Title: map7d3 – MAP7 domain-containing protein 3 in Danio rerio

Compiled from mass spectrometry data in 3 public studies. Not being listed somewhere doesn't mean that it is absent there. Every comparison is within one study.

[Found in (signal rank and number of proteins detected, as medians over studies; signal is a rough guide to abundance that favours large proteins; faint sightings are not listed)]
  PAC2 cells  #3700 of 6400 (1 study)
  larval trunk  #4100 of 6800 (1 study)
  embryo  #4500 of 7700 (1 study)